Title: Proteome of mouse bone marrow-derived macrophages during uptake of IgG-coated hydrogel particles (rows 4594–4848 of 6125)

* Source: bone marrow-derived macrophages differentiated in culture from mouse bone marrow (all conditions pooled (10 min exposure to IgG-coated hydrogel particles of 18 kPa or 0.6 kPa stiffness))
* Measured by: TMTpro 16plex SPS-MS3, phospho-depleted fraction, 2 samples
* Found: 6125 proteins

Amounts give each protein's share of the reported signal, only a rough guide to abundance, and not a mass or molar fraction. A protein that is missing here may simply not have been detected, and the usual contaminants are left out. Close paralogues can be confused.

* Rab43 Ras-related protein Rab-43 [Q8CG50] | 27 ppm
* Mef2a Myocyte-specific enhancer factor 2A [Q60929] | 27 ppm
* Tmod2 Tropomodulin-2 [Q9JKK7] | 27 ppm
* Sco2 Protein SCO2 homolog, mitochondrial [Q8VCL2] | 27 ppm
* Hax1 HCLS1-associated protein X-1 [B9EJR4] | 27 ppm
* Cmc1 COX assembly mitochondrial protein [Q9CVE7] | 27 ppm
* Mrpl53 Large ribosomal subunit protein mL53 [Q9D1H8] | 27 ppm
* Rictor 4921505C17Rik protein [Q0VAV3] | 27 ppm
* Atp6v0a2 V-type proton ATPase 116 kDa subunit a 2 [P15920] | 27 ppm
* Dcp2 Nudix hydrolase domain-containing protein [Q3U671] | 27 ppm
* Slc36a1 Proton-coupled amino acid transporter 1 [Q8K4D3] | 27 ppm
* Serinc1 Axotomy induced glycoprotein 2 [A9CLV6] | 27 ppm
* Cfl2 ADF-H domain-containing protein [Q3UHW9] | 27 ppm
* Mif Macrophage migration inhibitory factor [P34884] | 27 ppm
* Cenpc Centromere protein C [P49452] | 27 ppm
* Cep41 Centrosomal protein of 41 kDa [Q99NF3] | 27 ppm
* Adat2 tRNA-specific adenosine deaminase 2 [Q6P6J0] | 27 ppm
* Cacna1a Voltage-dependent P/Q-type calcium channel subunit alpha [Q3UHN4] | 27 ppm
* Cct6b T-complex protein 1 subunit zeta-2 [Q61390] | 27 ppm
* Khdc4 KH homology domain-containing protein 4 [Q3TCX3] | 27 ppm
* Rapgef6 Rap guanine nucleotide exchange factor (GEF) 6 [B2RUJ6] | 27 ppm
* 2610018G03Rik Serine/threonine-protein kinase 26 [A2AD84] | 27 ppm
* Akt3 RAC-gamma serine/threonine-protein kinase [Q9WUA6] | 27 ppm
* Gtf2h1 General transcription factor IIH subunit 1 [E9QKD9] | 27 ppm
* Mrps7 Small ribosomal subunit protein uS7m [Q80X85] | 27 ppm
* Pfdn4 Prefoldin subunit 4 [Q3UWL8] | 27 ppm
* Rab23 RAB23, member RAS oncogene family, isoform CRA_a [Q9D4I9] | 27 ppm
* Traf3ip3 TRAF3 interacting protein 3 [B2RPU5] | 27 ppm
* Ap3m2 AP-3 complex subunit mu-2 [Q8R2R9] | 27 ppm
* Med18 Mediator of RNA polymerase II transcription subunit 18 [Q9CZ82] | 27 ppm
* Pde6d Retinal rod rhodopsin-sensitive cGMP 3',5'-cyclic phosphodiesterase subunit delta [Q3URU9] | 27 ppm
* Sirt7 NAD-dependent protein deacetylase sirtuin-7 [Q8BKJ9] | 27 ppm
* Rcl1 RNA 3'-terminal phosphate cyclase-like protein [Q9JJT0] | 27 ppm
* Urb2 URB2 ribosome biogenesis 2 homolog (S. cerevisiae) [E9Q7L1] | 27 ppm
* Cd300lf CD300 antigen like family member F [A0A1C9ZQ14] | 27 ppm
* Ppp3cb Serine/threonine-protein phosphatase [E0CZ78] | 27 ppm
* Lrmp Lymphoid-restricted membrane protein [Q3TL84] | 27 ppm
* Cpeb2 Cytoplasmic polyadenylation element-binding protein 2 [Q812E0] | 27 ppm
* Tubb1 Tubulin beta-1 chain [A2AQ07] | 27 ppm
* Lrp12 Low-density lipoprotein receptor-related protein 12 [Q8BUJ9] | 27 ppm
* Pmf1 Uncharacterized protein [Q8BVG3] | 27 ppm
* Cd40 Tumor necrosis factor receptor superfamily member 5 [P27512] | 27 ppm
* Mrpl3 39S ribosomal protein L3, mitochondrial [D3Z456] | 27 ppm
* Brix1 Ribosome biogenesis protein BRX1 homolog [Q9DCA5] | 27 ppm
* Rfx1 MHC class II regulatory factor RFX1 [A0A1B0GRV3] | 27 ppm
* Sigmar1 Sigma non-opioid intracellular receptor 1 [O55242] | 27 ppm
* Rnaseh1 Ribonuclease H1 [O70338] | 27 ppm
* Sik3 Serine/threonine-protein kinase SIK3 [Q6P4S6] | 27 ppm
* Ssh3 Protein phosphatase Slingshot homolog 3 [A0A498WGL8] | 27 ppm
* Haus8 HAUS augmin-like complex subunit 8 [Q99L00] | 27 ppm
* Krt18 Keratin, type I cytoskeletal 18 [P05784] | 27 ppm
* Prkch Protein kinase C eta type [P23298] | 27 ppm
* Xylb Xylb protein [Q66JV3] | 27 ppm
* Rnf10 E3 ubiquitin-protein ligase RNF10 [Q3UIW5] | 27 ppm
* Ccdc90b Coiled-coil domain-containing protein 90B, mitochondrial [Q8C3X2] | 27 ppm
* Rmcs1 MHC class II antigen beta chain [Q9TP17] | 27 ppm
* Rnf34 E3 ubiquitin-protein ligase RNF34 [Q99KR6] | 26 ppm
* Cyp4f16 Uncharacterized protein [Q9D793] | 26 ppm
* Tomm20 Mitochondrial import receptor subunit TOM20 homolog [Q9DCC8] | 26 ppm
* Clk3 Dual specificity protein kinase CLK3 [O35492] | 26 ppm
* Cops3 COP9 signalosome complex subunit 3 [O88543] | 26 ppm
* Ntan1 Protein N-terminal asparagine amidohydrolase [D3YZ99] | 26 ppm
* Rassf5 Ras association domain-containing protein 5 [A0A1D5RM65] | 26 ppm
* Med8 Mediator of RNA polymerase II transcription subunit 8 [Q9D7W5] | 26 ppm
* Lacc1 Purine nucleoside phosphorylase LACC1 [Q8BZT9] | 26 ppm
* 8430419L09Rik RIKEN cDNA 8430419L09 [B2RPZ7] | 26 ppm
* Hint2 Histidine triad nucleotide binding protein 2 [Q5M9J2] | 26 ppm
* Nf2 Merlin [P46662] | 26 ppm
* Bud13 BUD13 homolog [Q8R149] | 26 ppm
* Snx24 Sorting nexin-24 [Q9CRB0] | 26 ppm
* Ormdl2 ORM1-like protein 2 [Q9CQZ0] | 26 ppm
* Terf2ip Telomeric repeat-binding factor 2-interacting protein 1 [Q91VL8] | 26 ppm
* Sirt5 Sirt5 protein [Q5M8R0] | 26 ppm
* Pnisr Arginine/serine-rich protein PNISR [A2AJT4] | 26 ppm
* Cers6 Ceramide synthase 6 [H3BL08] | 26 ppm
* Ints2 Uncharacterized protein [A0A1S6GWJ5] | 26 ppm
* Slc25a45 Solute carrier family 25 member 45 [Q8CFJ7] | 26 ppm
* Otud7b OTU domain-containing protein 7B [B2RUR8] | 26 ppm
* Map1lc3b Microtubule-associated protein 1 light chain 3 beta [Q2TBF9] | 26 ppm
* Dhx57 Putative ATP-dependent RNA helicase DHX57 [Q6P5D3] | 26 ppm
* Crtc2 CREB-regulated transcription coactivator 2 [Q3U182] | 26 ppm
* Sowahc Ankyrin repeat domain-containing protein SOWAHC [Q8C0J6] | 26 ppm
* Fuca2 Plasma alpha-L-fucosidase [Q99KR8] | 26 ppm
* Mier1 Mesoderm induction early response protein 1 [Q5UAK0] | 26 ppm
* Rsbn1 Lysine-specific demethylase 9 [Q80T69] | 26 ppm
* Rubcn Run domain Beclin-1-interacting and cysteine-rich domain-containing protein [Q80U62] | 26 ppm
* Saraf Store-operated calcium entry-associated regulatory factor [Q8R3Q0] | 26 ppm
* Sdf2 Stromal cell-derived factor 2 [Q9DCT5] | 26 ppm
* Cdk7 Cyclin-dependent kinase 7 [Q03147] | 26 ppm
* Pef1 Peflin [Q8BFY6] | 26 ppm
* Raet1e Retinoic acid early transcript 1E [D7F2B6] | 26 ppm
* Angel2 Protein angel homolog 2 [Q8K1C0] | 26 ppm
* Cpsf3l Integrator complex subunit 11 [A8Y5J3] | 26 ppm
* Nacc1 Nucleus accumbens-associated protein 1 [Q7TSZ8] | 26 ppm
* Zfand2a AN1-type zinc finger protein 2A [Q9JII7] | 26 ppm
* Trim16 Tripartite motif-containing protein 16 [Q5SVT1] | 26 ppm
* Dhps Deoxyhypusine synthase [Q3TXU5] | 26 ppm
* Arid3a AT-rich interactive domain-containing protein 3A [Q62431] | 26 ppm
* Ints9 Integrator complex subunit 9 [Q8K114] | 26 ppm
* Rpp38 Ribonuclease P protein subunit p38 [A2AJG0] | 26 ppm
* Ddx51 ATP-dependent RNA helicase DDX51 [Q6P9R1] | 26 ppm
* Lhpp Phospholysine phosphohistidine inorganic pyrophosphate phosphatase [Q9D7I5] | 25 ppm
* Brf1 Transcription factor IIIB 90 kDa subunit [Q8CFK2] | 25 ppm
* Mlkl Mixed lineage kinase domain-like protein [Q9D2Y4] | 25 ppm
* Tgoln1 Trans-Golgi network integral membrane protein 1 [Q62313] | 25 ppm
* Men1 Menin [A0A0R4J1I3] | 25 ppm
* Mre11a Double-strand break repair protein [Q3UJN6] | 25 ppm
* Supt3 SPT3, SAGA and STAGA complex component [Q8BVY4] | 25 ppm
* Ip6k1 Kinase [Q6A097] | 25 ppm
* Rbm43 RNA-binding protein 43 [Q99J64] | 25 ppm
* Chmp2a Charged multivesicular body protein 2a [Q9DB34] | 25 ppm
* Gatm Glycine amidinotransferase, mitochondrial [Q9D964] | 25 ppm
* Mfap1b Microfibrillar-associated protein 1B [C0HKD9] | 25 ppm
* Nckipsd NCK-interacting protein with SH3 domain [Q9ESJ4] | 25 ppm
* A430005L14Rik UPF0688 protein C1orf174 homolog [Q80WR5] | 25 ppm
* Cd74 CD74 antigen (Invariant polypeptide of major histocompatibility complex, class II antigen-associated) [Q545Y5] | 25 ppm
* Eif4a2 Eukaryotic initiation factor 4A-II [P10630] | 25 ppm
* Polr3c RNA polymerase III subunit C3 [B2RX77] | 25 ppm
* Faim Fas apoptotic inhibitory molecule 1 [A0A087WRH2] | 25 ppm
* Mbnl2 Muscleblind-like 2 isoform 3 [D0EX61] | 25 ppm
* Agfg2 Arf-GAP domain and FG repeat-containing protein 2 [Q3TBU7] | 25 ppm
* Actr5 Actin-related protein 5 [A0A0A0MQ89] | 25 ppm
* Sh2b2 SH2B adapter protein 2 [Q9JID9] | 25 ppm
* Ero1l ERO1-like (S. cerevisiae) [A0A2I3BPM1] | 25 ppm
* Mrpl17 39S ribosomal protein L17, mitochondrial [A0A1B0GSV1] | 25 ppm
* Ppp1r13l Uncharacterized protein [Q3TCU2] | 25 ppm
* Mrpl10 Large ribosomal subunit protein uL10m [Q3TBW2] | 25 ppm
* Tmem165 Putative divalent cation/proton antiporter TMEM165 [P52875] | 25 ppm
* Scarf1 Scavenger receptor class F member 1 [Q5ND28] | 25 ppm
* Chek2 Serine/threonine-protein kinase Chk2 [Q9Z265] | 25 ppm
* Nfx1 Transcriptional repressor NF-X1 [B1AY10] | 25 ppm
* Tmem63b Mechanosensitive cation channel TMEM63B [Q3TWI9] | 25 ppm
* Jun Jun protein [Q52L79] | 25 ppm
* Gosr2 Golgi SNAP receptor complex member 2 [A2A9I0] | 25 ppm
* Ccnl1 Cyclin-L1 [Q52KE7] | 25 ppm
* Szrd1 SUZ domain-containing protein 1 [A2AA85] | 25 ppm
* Gan Gigaxonin [F6TZU3] | 25 ppm
* Csgalnact2 Chondroitin sulfate N-acetylgalactosaminyltransferase 2 [Q8C1F4] | 25 ppm
* Kcmf1 E3 ubiquitin-protein ligase KCMF1 [Q80UY2] | 25 ppm
* Med17 Mediator of RNA polymerase II transcription subunit 17 [Q8VCD5] | 25 ppm
* Galnt4 Polypeptide N-acetylgalactosaminyltransferase 4 [O08832] | 25 ppm
* Hebp1 Heme-binding protein 1 [Q9R257] | 25 ppm
* Cd200r1 Cell surface glycoprotein CD200 receptor 1 [Q9ES57] | 25 ppm
* Cenph Centromere protein H [Q9QYM8] | 25 ppm
* Znf687 Zinc finger protein 687 [Q9D2D7] | 25 ppm
* Suox Sulfite oxidase, mitochondrial [Q8R086] | 25 ppm
* Slc16a1 MFS domain-containing protein [Q8C2E6] | 25 ppm
* Bola1 BolA-like protein 1 [Q9D8S9] | 25 ppm
* Stx5 Syntaxin-5 [Q8K1E0] | 25 ppm
* Klf13 Krueppel-like factor 13 [Q9JJZ6] | 25 ppm
* Brd7 Bromodomain-containing protein 7 [O88665] | 25 ppm
* Nabp2 SOSS complex subunit B1 [E9Q199] | 25 ppm
* Pank3 Uncharacterized protein [Q3UWJ1] | 24 ppm
* Tgtp2 T-cell-specific guanine nucleotide triphosphate-binding protein 2 [Q3T9E4] | 24 ppm
* Hras GTPase HRas [Q61411] | 24 ppm
* Cc2d1a Coiled-coil and C2 domain-containing protein 1A [Q8K1A6] | 24 ppm
* Arid4a AT-rich interactive domain-containing protein 4A [F8VPQ2] | 24 ppm
* Mtpap Poly(A) RNA polymerase, mitochondrial [Q9D0D3] | 24 ppm
* Tgfbr2 TGF-beta receptor type-2 [Q8BQS9] | 24 ppm
* Slc38a7 Putative sodium-coupled neutral amino acid transporter 7 [A0A1D5RLX9] | 24 ppm
* Prpf38a Pre-mRNA-splicing factor 38A [B2RTE3] | 24 ppm
* Flad1 FAD synthase [Q8R123] | 24 ppm
* Trappc14 Trafficking protein particle complex subunit 14 [Q3UTZ3] | 24 ppm
* Lrrc20 Leucine-rich repeat-containing protein 20 [Q8CI70] | 24 ppm
* Lmbrd1 Lysosomal cobalamin transport escort protein LMBD1 [Q8K0B2] | 24 ppm
* Ldlrap1 Low density lipoprotein receptor adapter protein 1 [Q8C142] | 24 ppm
* Slc35a4 Probable UDP-sugar transporter protein SLC35A4 [A0A087WQH8] | 24 ppm
* Ercc2 Helicase ATP-binding domain-containing protein [Q3UKK7] | 24 ppm
* Znf22 Zinc finger protein 22 [Q9ERU3] | 24 ppm
* Abca1 Phospholipid-transporting ATPase ABCA1 [P41233] | 24 ppm
* Znf516 Zinc finger protein 516 [Q7TSH3] | 24 ppm
* Nol11 Nucleolar protein 11 [Q8BJW5] | 24 ppm
* Myl12b Myosin regulatory light chain 12B [Q3THE2] | 24 ppm
* Galc Galactocerebrosidase [P54818] | 24 ppm
* Rabl6 Rab-like protein 6 [Q5U3K5] | 24 ppm
* Slc38a9 Neutral amino acid transporter 9 [Q8BGD6] | 24 ppm
* Mtif2 Translation initiation factor IF-2, mitochondrial [Q5M6W7] | 24 ppm
* Galnt6 Polypeptide N-acetylgalactosaminyltransferase 6 [Q8C7U7] | 24 ppm
* Dus3l tRNA-dihydrouridine(47) synthase [A0A0R4IZY9] | 24 ppm
* Ints8 Integrator complex subunit 8 [Q80V86] | 24 ppm
* Mapk10 Mitogen-activated protein kinase 10 [Q61831] | 24 ppm
* Tbcel Tubulin-specific chaperone cofactor E-like protein [Q8C5W3] | 24 ppm
* Slc39a11 Zinc transporter ZIP11 [Q8BWY7] | 24 ppm
* Nop53 Ribosome biogenesis protein NOP53 [Q8BK35] | 24 ppm
* Dapk3 Death-associated kinase 3, isoform CRA_a [Q05A21] | 24 ppm
* Ncald Neurocalcin-delta [Q91X97] | 24 ppm
* Dhx33 ATP-dependent RNA helicase DHX33 [Q80VY9] | 24 ppm
* Tmed8 Protein TMED8 [Q3UHI4] | 24 ppm
* Tm6sf1 Transmembrane 6 superfamily member 1 [P58749] | 24 ppm
* Glt8d1 Glycosyltransferase 8 domain-containing protein 1 [Q6NSU3] | 24 ppm
* Pira2 Paired-Ig-like receptor A2 [F8VQ94] | 24 ppm
* Hscb Iron-sulfur cluster co-chaperone protein HscB [A0A0R4J0T0] | 24 ppm
* Pex11b Peroxisomal membrane protein 11B [Q9Z210] | 24 ppm
* 4930471M23Rik Solute carrier family 35 member F6 [Q8BK02] | 24 ppm
* Dalrd3 DALR anticodon-binding domain-containing protein 3 [Q6PJN8] | 24 ppm
* Scaper S phase cyclin A-associated protein in the ER [B2RXS3] | 24 ppm
* Ttk Dual specificity protein kinase TTK [P35761] | 24 ppm
* Polr2d DNA-directed RNA polymerase II subunit RPB4 [Q9D7M8] | 24 ppm
* Cpeb4 Cytoplasmic polyadenylation element-binding protein 4 [Q7TN98] | 24 ppm
* Pmm1 Phosphomannomutase 1 [O35621] | 24 ppm
* Map4k2 Mitogen-activated protein kinase kinase kinase kinase 2 [Q61161] | 24 ppm
* Lsm1 U6 snRNA-associated Sm-like protein LSm1 [Q544C9] | 23 ppm
* Golt1b Vesicle transport protein GOT1B [Q9CR60] | 23 ppm
* Nav2 Neuron navigator 2 [E9Q842] | 23 ppm
* Mpp7 MAGUK p55 subfamily member 7 [Q8BVD5] | 23 ppm
* Inpp4a Inositol polyphosphate-4-phosphatase type I A [D3YUL8] | 23 ppm
* H1-2 Histone H1.2 [P15864] | 23 ppm
* Herc1 HECT and RLD domain-containing E3 ubiquitin protein ligase family member 1 [E9PZP8] | 23 ppm
* Afg3l1 Mitochondrial inner membrane m-AAA protease component AFG3L1 [Q920A7] | 23 ppm
* Ubxn7 UBX domain-containing protein 7 [Q6P5G6] | 23 ppm
* Birc5 Baculoviral IAP repeat-containing protein 5 [O70201] | 23 ppm
* Usp45 Ubiquitin carboxyl-terminal hydrolase 45 [Q8K387] | 23 ppm
* Cdk12 Cyclin-dependent kinase 12 [Q14AX6] | 23 ppm
* Tax1bp3 Tax1-binding protein 3 [Q9DBG9] | 23 ppm
* Surf4 Surfeit gene 4, isoform CRA_a [Q545Q2] | 23 ppm
* Zfyve19 Abscission/NoCut checkpoint regulator [Q9DAZ9] | 23 ppm
* Il2rg Predicted gene 20489 [A2AGH5] | 23 ppm
* Mink1 Misshapen-like kinase 1 [G3X9G2] | 23 ppm
* Limd2 LIM domain-containing protein 2 [Q8BGB5] | 23 ppm
* Ccdc12 Coiled-coil domain-containing protein 12 [Q8R344] | 23 ppm
* Aatk Serine/threonine-protein kinase LMTK1 [B1AZF3] | 23 ppm
* Dhrs13 Dehydrogenase/reductase SDR family member 13 [B0QZT2] | 23 ppm
* Agpat1 1-acyl-sn-glycerol-3-phosphate acyltransferase alpha [O35083] | 23 ppm
* Lamc1 Laminin subunit gamma-1 [F8VQJ3] | 23 ppm
* Fgd6 FYVE, RhoGEF and PH domain-containing protein 6 [Q69ZL1] | 23 ppm
* Ptma Uncharacterized protein [Q8C2T3] | 23 ppm
* Pex5 Peroxisomal targeting signal 1 receptor [D3Z600] | 23 ppm
* Znhit6 Box C/D snoRNA protein 1 [Q3UFB2] | 23 ppm
* Tut1 Speckle targeted PIP5K1A-regulated poly(A) polymerase [Q8R3F9] | 23 ppm
* Yju2 Splicing factor YJU2 [Q9D6J3] | 23 ppm
* Pno1 RNA-binding protein PNO1 [Q9CPS7] | 23 ppm
* Nptn Neuroplastin [P97300] | 23 ppm
* Tmub1 Transmembrane and ubiquitin-like domain-containing protein 1 [E9QN77] | 23 ppm
* Extl2 Glyco_transf_64 domain-containing protein [Q8C197] | 23 ppm
* Znrd2 Protein ZNRD2 [P56873] | 23 ppm
* Mark3 MAP/microtubule affinity-regulating kinase 3 [Q03141] | 23 ppm
* Cnrip1 CB1 cannabinoid receptor-interacting protein 1 [Q5M8N0] | 23 ppm
* C2cd2l Phospholipid transfer protein C2CD2L [Q80X80] | 23 ppm
* Gatad2b Transcriptional repressor p66-beta [Q8VHR5] | 23 ppm
* Fau 40S ribosomal protein S30 [A0A494BBA8] | 23 ppm
* Cd2bp2 MKIAA1178 protein [Q69ZP6] | 23 ppm
* Arpc1a Actin-related protein 2/3 complex subunit 1A [Q9R0Q6] | 23 ppm
* Tjap1 Tight junction-associated protein 1 [Q9DCD5] | 23 ppm
* Dipk2a Divergent protein kinase domain 2A [Q3USZ8] | 23 ppm
* Elp6 Elongator complex protein 6 [Q8BK75] | 23 ppm
* Lsm8 U6 snRNA-associated Sm-like protein LSm8 [Q6ZWM4] | 22 ppm
* Ythdc1 YTH domain-containing protein 1 [E9Q5K9] | 22 ppm
* Osgep Probable tRNA N6-adenosine threonylcarbamoyltransferase [A0A0R4J1Y3] | 22 ppm
* Txnip Thioredoxin-interacting protein [Q8BG60] | 22 ppm
* Stard3 StAR-related lipid transfer protein 3 [Q61542] | 22 ppm
* Nubpl Iron-sulfur cluster transfer protein NUBPL [Q9CWD8] | 22 ppm
* Selplg Uncharacterized protein [Q3U0F1] | 22 ppm
* Tle3 Transducin-like enhancer protein 3 [Q08122] | 22 ppm
* Srp54c Signal recognition particle 54 kDa protein [Q99JZ9] | 22 ppm
* Iqsec2 IQ motif and SEC7 domain-containing protein 2 [Q5DU25] | 22 ppm